**Targeted lipid species in human A549 lung adenocarcinoma cells grown in 10% fetal bovine serum**

A549 cells, a standard human non-small cell lung cancer line, were grown for 24 hours in high-glucose DMEM with 10% fetal bovine serum, the usual culture condition. The medium also carried a stable-isotope tracer, 13C-glucose or 13C-serine, for flux analysis. Phospholipids, sphingolipids and triglycerides were quantified by LC-MS against added internal standards and normalised to cell protein.

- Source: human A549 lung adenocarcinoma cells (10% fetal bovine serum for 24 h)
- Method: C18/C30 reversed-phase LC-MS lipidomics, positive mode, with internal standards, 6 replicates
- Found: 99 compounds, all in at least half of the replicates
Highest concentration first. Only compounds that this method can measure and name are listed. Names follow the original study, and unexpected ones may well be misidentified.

| rank | name |
| --- | --- |
| 1 | PC 34:1 |
| 2 | PC 32:1 |
| 3 | SM 34:1 |
| 4 | PC 36:2 |
| 5 | PC 34:2 |
| 6 | PC 36:1 |
| 7 | PE 36:2 |
| 8 | PC 32:0 |
| 9 | PE 36:1 |
| 10 | PC 38:5 |
| 11 | PC 38:4 |
| 12 | SM 42:2 |
| 13 | PE 34:1 |
| 14 | PC 36:4 |
| 15 | PC 36:3 |
| 16 | PC 33:1 |
| 17 | SM 34:0 |
| 18 | PC 38:6 |
| 19 | SM 42:1 |
| 20 | TG 52:2 |
| 21 | PC 38:2 |
| 22 | PC 38:3 |
| 23 | TG 50:1 |
| 24 | PE 36:4 |
| 25 | PC 34:0 |
| 26 | TG 58:7 |
| 27 | TG 56:7 |
| 28 | PC 35:1 |
| 29 | PC 32:2 |
| 30 | PC 35:2 |
| 31 | PE 34:2 |
| 32 | SM 40:1 |
| 33 | TG 58:8 |
| 34 | TG 52:1 |
| 35 | TG 54:3 |
| 36 | TG 50:2 |
| 37 | TG 54:2 |
| 38 | TG 56:6 |
| 39 | TG 58:6 |
| 40 | PC 36:5 |
| 41 | PC 34:3 |
| 42 | TG 48:1 |
| 43 | PE 36:3 |
| 44 | TG 48:0 |
| 45 | PE 32:1 |
| 46 | TG 60:7 |
| 47 | TG 56:5 |
| 48 | SM 36:1 |
| 49 | TG 50:0 |
| 50 | TG 60:8 |
| 51 | SM 32:1 |
| 52 | PC 38:1 |
| 53 | PC 33:0 |
| 54 | TG 52:3 |
| 55 | SM 33:1 |
| 56 | TG 56:8 |
| 57 | TG 54:4 |
| 58 | TG 54:5 |
| 59 | TG 56:3 |
| 60 | TG 54:1 |
| 61 | Cer 18:1;O2/24:0 |
| 62 | TG 60:2 |
| 63 | PE 36:5 |
| 64 | TG 56:4 |
| 65 | TG 56:2 |
| 66 | TG 58:5 |
| 67 | TG 48:2 |
| 68 | TG 60:3 |
| 69 | TG 60:6 |
| 70 | TG 60:1 |
| 71 | TG 52:0 |
| 72 | TG 58:3 |
| 73 | TG 52:4 |
| 74 | TG 50:3 |
| 75 | PC 38:7 |
| 76 | Cer 18:1;O2/24:1 |
| 77 | TG 56:1 |
| 78 | SM 36:2 |
| 79 | Cer 18:1;O2/16:0 |
| 80 | SM 40:0 |
| 81 | TG 58:4 |
| 82 | TG 60:4 |
| 83 | TG 60:5 |
| 84 | PC 34:4 |
| 85 | PC 36:6 |
| 86 | TG 56:0 |
| 87 | SM 32:0 |
| 88 | Cer 18:0;O2/16:0 |
| 89 | PE 38:4 |
| 90 | SPB 18:1;O2 |
| 91 | Cer 18:1;O2/22:0 |
| 92 | Cer 18:0;O2/24:0 |
| 93 | PE 38:5 |
| 94 | Cer 18:1;O2/18:0 |
| 95 | PE 38:6 |
| 96 | PE 38:3 |
| 97 | PE 40:5 |
| 98 | PE 40:6 |
| 99 | PE 38:2 |

Phosphatidylcholines lead the list, with PC 34:1 and PC 32:1 most abundant, followed by sphingomyelin SM 34:1 and PC 36:2, a typical pattern for cultured cell membranes. Triglycerides and ceramides appear at lower levels. This is a targeted panel of about a hundred species, so ranks reflect only the lipids that were measured.